## NPM1 (Nucleophosmin) in Equus caballus [F6X9D3]

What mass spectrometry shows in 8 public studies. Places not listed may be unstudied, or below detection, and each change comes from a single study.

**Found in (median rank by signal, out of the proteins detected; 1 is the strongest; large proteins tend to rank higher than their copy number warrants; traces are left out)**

- endometrium [no. 90 of 2000 (1 study)]
- myofibroblasts [no. 130 of 3200 (1 study)]
- dental pulp [no. 120 of 880 (1 study)]
- yolk sac fluid [no. 140 of 660 (1 study)]
- superficial digital flexor tendon [no. 670 of 4600 (1 study)]
- common digital extensor tendon [no. 710 of 3800 (1 study)]
- deep digital flexor tendon [no. 780 of 3900 (1 study)]
- left ventricle [no. 860 of 4500 (1 study)]
- right ventricle [no. 920 of 4600 (1 study)]
- articular cartilage [no. 880 of 3000 (1 study)]
- right atrium [no. 1400 of 3900 (2 studies, 1000 to 1800)]
- left atrium [no. 1400 of 3800 (2 studies, 910 to 1900)]

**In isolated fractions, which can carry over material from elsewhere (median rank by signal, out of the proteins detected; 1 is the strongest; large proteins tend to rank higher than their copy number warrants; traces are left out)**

- myofibroblasts, culture medium [no. 110 of 610 (1 study)]
- co-culture, culture medium [no. 130 of 600 (1 study)]